== Anti-ASB9 immunoprecipitation from wild-type versus Asb9 knockout mouse testis ==

ASB9 (ankyrin repeat and SOCS box protein 9) is a substrate-recognition subunit of Cullin-5 RING E3 ubiquitin ligase complexes, which tag bound proteins for degradation. To find its partners in the mouse testis, whole testicular lysates were immunoprecipitated with an anti-ASB9 antibody, and the eluates were separated by SDS-PAGE, digested in-gel and quantified label-free. Pull-downs from Asb9 knockout testes serve as the negative control, so proteins that bind the antibody or beads nonspecifically appear on both sides.

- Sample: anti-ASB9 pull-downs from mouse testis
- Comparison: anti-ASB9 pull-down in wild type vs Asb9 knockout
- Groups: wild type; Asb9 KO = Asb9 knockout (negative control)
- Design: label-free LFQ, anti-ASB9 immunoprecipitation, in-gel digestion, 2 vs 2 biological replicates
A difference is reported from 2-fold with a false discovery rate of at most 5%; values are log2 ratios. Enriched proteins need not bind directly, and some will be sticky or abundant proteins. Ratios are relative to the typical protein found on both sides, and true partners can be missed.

Of 323 proteins compared, 1 was enriched.

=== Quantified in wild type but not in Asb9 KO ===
Ankyrin repeat and SOCS box protein 9 (Asb9) [Q91ZT8]: 2/2 replicates.

ASB9 itself was detected only in the wild-type pull-downs, which confirms that the antibody captures the bait and that the knockout lacks it. No co-precipitating protein passed the test for a difference between wild type and knockout; with two pull-downs per side, scarce or weakly bound partners may have been missed.